Title: SUA5 Threonylcarbamoyl-AMP synthase in Saccharomyces cerevisiae

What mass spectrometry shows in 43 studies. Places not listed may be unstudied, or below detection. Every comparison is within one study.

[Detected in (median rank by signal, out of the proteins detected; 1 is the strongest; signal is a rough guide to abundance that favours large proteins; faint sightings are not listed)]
  cultured cells  rank 1900 of 3800 (41 studies, middle half 1700 to 2200)
  meiotic cells  rank 1700 of 2600 (1 study)

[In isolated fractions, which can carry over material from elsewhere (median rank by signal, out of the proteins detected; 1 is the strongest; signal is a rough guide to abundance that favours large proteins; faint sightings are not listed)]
  cultured cells, 3,000 g pellet  rank 320 of 3900 (1 study)
  cultured cells, 1,000 g pellet  rank 440 of 3900 (1 study)
  cultured cells, cytosol  rank 370 of 2600 (1 study)
  cultured cells, 6,000 g pellet  rank 790 of 4000 (1 study)

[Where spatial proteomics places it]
  cytosol  yeast cells

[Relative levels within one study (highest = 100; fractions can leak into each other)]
  fractions of cultured cells: 3,000 g pellet 100, cytosol 54, 1,000 g pellet 42, 6,000 g pellet 18, down to 12,000 g pellet 7

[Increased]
  atg13 deletion vs wild type, both under nitrogen starvation [Saccharomyces cerevisiae W303-derived yeast cells]: 2.1× (n=3)
  atg13 pho81 double deletion vs wild type, both under nitrogen starvation [Saccharomyces cerevisiae W303-derived yeast cells]: 2.4× (n=3)
  strain YSy764 vs wild-type BY4741, both in SC medium [Saccharomyces cerevisiae cells]: 1.8× (n=3)

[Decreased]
  tunicamycin (4 h) vs untreated [wild-type Saccharomyces cerevisiae cells grown in SCD medium]: 1.7× (n=4)